== Nup107 (Nuclear pore complex protein Nup107) in Drosophila melanogaster ==

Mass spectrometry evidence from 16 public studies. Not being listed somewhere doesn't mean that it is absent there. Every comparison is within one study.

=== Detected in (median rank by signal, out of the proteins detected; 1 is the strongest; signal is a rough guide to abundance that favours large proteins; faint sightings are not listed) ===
* preblastoderm embryo extract	rank 650 of 2500 (1 study)
* S2R+ cells	rank 1300 of 4200 (1 study)
* whole body	rank 2000 of 4900 (2 studies, 1900 to 2100)
* midgut	rank 1500 of 2400 (1 study)
* head	rank 2400 of 5300 (3 studies, 2300 to 2800)
* prepupa	rank 3100 of 6900 (1 study)
* larva	rank 2700 of 5100 (2 studies, 2700 to 2800)
* testis	rank 3500 of 5700 (1 study)

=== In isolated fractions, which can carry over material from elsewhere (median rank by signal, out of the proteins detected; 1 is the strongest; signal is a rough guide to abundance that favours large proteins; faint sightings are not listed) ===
* embryo, nuclear matrix	rank 31 of 1300 (1 study)
* embryo, nucleus	rank 220 of 3600 (1 study)
* Kc167 cells, nucleus	rank 740 of 3600 (1 study)
* L2-4 cells, final pellet	rank 730 of 3300 (1 study)
* L2-4 cells, soluble nuclear extract	rank 920 of 3800 (1 study)
* S2 cells, lipid droplets	rank 980 of 4100 (1 study)
* L2-4 cells, chromatin	rank 960 of 3400 (1 study)

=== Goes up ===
* dissected guts of adult female Drosophila melanogaster; P. entomophila infection (16 h) vs uninfected: 1.7x (n=5)